**APA1 – Aspartic proteinase A1, Arabidopsis thaliana**

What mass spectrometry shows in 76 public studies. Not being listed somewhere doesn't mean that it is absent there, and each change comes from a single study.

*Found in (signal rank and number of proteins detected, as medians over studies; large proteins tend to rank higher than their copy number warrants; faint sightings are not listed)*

  seed  rank 28 of 1400 (3 studies, 26 to 40)
  dry seed  rank 43 of 2800 (1 study)
  root  rank 120 of 4800 (7 studies, 74 to 930)
  mature pollen  rank 120 of 3700 (1 study)
  leaf epidermis (Arabidopsis thaliana with Fusarium graminearum)  rank 320 of 3600 (1 study)
  seedling  rank 390 of 3800 (20 studies, middle half 210 to 510)
  leaf epidermis  rank 400 of 3700 (1 study)
  cultured cells  rank 440 of 3500 (3 studies, 440 to 590)
  leaf  rank 400 of 2500 (15 studies, middle half 340 to 640)
  seedling (Arabidopsis thaliana with Actinacidiphila cocklensis)  rank 480 of 2400 (1 study)
  whole plant  rank 700 of 4600 (5 studies, 170 to 1000)
  seedling (Arabidopsis thaliana with Actinacidiphila bryophytorum)  rank 520 of 2400 (1 study)
  cell suspension culture  rank 840 of 4800 (1 study)
  shoot  rank 820 of 4100 (6 studies, 200 to 1500)
  rosette  rank 750 of 3100 (4 studies, 490 to 2700)
  leaf trichomes  rank 410 of 940 (1 study)

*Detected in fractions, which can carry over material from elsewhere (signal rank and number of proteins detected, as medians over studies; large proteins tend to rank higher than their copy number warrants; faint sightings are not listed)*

  seed, monosomes  rank 64 of 6300 (1 study)
  seed, polysomes  rank 100 of 5300 (1 study)
  cultured cells, clathrin-coated vesicles  rank 240 of 3400 (1 study)
  hypocotyl, membranes  rank 120 of 910 (1 study)
  germinating seed, heat-stable proteome  rank 91 of 490 (1 study)
  leaf, membranes  rank 220 of 2600 (1 study)
  leaf, ammonium sulfate fraction  rank 240 of 1300 (1 study)
  hypocotyl, cytosol  rank 470 of 2900 (1 study)
  root, plasma membrane  rank 680 of 4800 (1 study)
  cotyledon, soluble fraction  rank 460 of 1800 (1 study)
  leaf, thylakoid membranes  rank 500 of 2000 (1 study)
  chloroplasts  rank 730 of 3700 (1 study)
  cell suspension culture, soluble fraction  rank 1000 of 6000 (1 study)

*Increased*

  iron deficiency vs control — rosette leaves of hydroponically grown Arabidopsis thaliana Col-0 plants — 1.8x (n=4)
  simultaneous copper and iron deficiency vs control — rosette leaves of hydroponically grown Arabidopsis thaliana Col-0 plants — 2.3x (n=4)
  hypk-3 mutant vs wild type — leaves of Arabidopsis thaliana plants — 1.7x (n=3)
  amiNAA10 knockdown vs wild type — leaves of Arabidopsis thaliana — 1.8x (n=3)
  pNHP1 line vs wild type — leaves of 28-day-old Arabidopsis thaliana plants — 1.9x (n=3)
  pNHP2 line vs wild type — leaves of 28-day-old Arabidopsis thaliana plants — 2.1x (n=3)
  Cvi-0 vs Col-0, imbibed seeds, monosomal fraction — seeds of Arabidopsis thaliana accession Cvi-0 vs seeds of Arabidopsis thaliana accession Col-0 — 2.3x (n=3)
  lincomycin vs untreated, in Col-0 — 6-day-old Arabidopsis thaliana Col-0 seedlings — 1.8x (n=3)
  var1-1 mutant vs wild type, at 22 °C — whole Arabidopsis thaliana plants — 1.6x (n=3)
  var1-1 mutant vs wild type, under cold stress at 12 °C — whole Arabidopsis thaliana plants — 3x (n=3)
  proUBQ10::sfGFP-MfnG (OMY-producing) vs wild type — shoots of 14-day-old Arabidopsis thaliana seedlings grown on MS Gelzan plates — 1.7x (n=3)
  nitrogen starvation vs control with nitrogen — Arabidopsis thaliana Col-0 plants — 1.6x (n=4)
  nitrogen starvation vs control with nitrogen, in atg7 knockout — Arabidopsis thaliana plants — 1.6x (n=4)

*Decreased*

  phosphate vs phosphate-starved — Arabidopsis thaliana suspension cell cultures — 1.8x (n=4)
  phosphite vs phosphate-starved — Arabidopsis thaliana suspension cell cultures — 1.7x (n=4)
  10 mM KNO3 vs 1 mM KNO3, in anac mutant — roots of 11-day-old Arabidopsis thaliana seedlings — 1.6x (n=3)
  48 h vs 26 h after imbibition — seeds of Arabidopsis thaliana Col-0 — 2.5x (n=3)
  72 h vs 48 h after imbibition — seeds of Arabidopsis thaliana Col-0 — 2x (n=3)
  48 h white light vs 0 h (etiolated) — whole seedlings of Arabidopsis thaliana Col-0 grown 3 days in the dark — 1.6x (n=3)
  72 h white light vs 0 h (etiolated) — whole seedlings of Arabidopsis thaliana Col-0 grown 3 days in the dark — 2.4x (n=3)
  96 h white light vs 0 h (etiolated) — whole seedlings of Arabidopsis thaliana Col-0 grown 3 days in the dark — 2.7x (n=3)
  heterozygous uS10c deletion vs wild type — 3-day-old Arabidopsis thaliana seedlings — 1.6x (n=3)
  carbon starvation vs control with carbon, in atg5 knockout — Arabidopsis thaliana plants — 1.8x (n=4)
  carbon starvation vs control with carbon, in atg7 knockout — Arabidopsis thaliana plants — 2.2x (n=4)
  carbon starvation vs control with carbon, in atg8 nine-gene mutant — Arabidopsis thaliana plants — 1.6x (n=4)

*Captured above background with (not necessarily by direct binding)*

  5PCP-InsP5 bead pull-down vs control beads — roots of 3-week-old Arabidopsis thaliana seedlings — quantified only in InsP7 analog beads (n=2)
  RPT4a pull-down vs untagged Col-0 control, both without ATP — affinity purifications from Arabidopsis thaliana seedlings — 2.8x (n=3)
  RPT4b pull-down vs untagged Col-0 control, both without ATP — affinity purifications from Arabidopsis thaliana seedlings — 2.3x (n=3)
  SWP73B-YFP pull-down vs YFP-only control — anti-GFP pull-downs from three-week-old Arabidopsis thaliana plants — 2.3x (n=6)
  SWI3D-YFP pull-down vs YFP-only control — anti-GFP pull-downs from three-week-old Arabidopsis thaliana plants — 3.3x (n=3)
  AHA-labelled click enrichment vs no-AHA control — click-enriched newly synthesized proteins from Arabidopsis thaliana seedlings — 2.5x (n=4)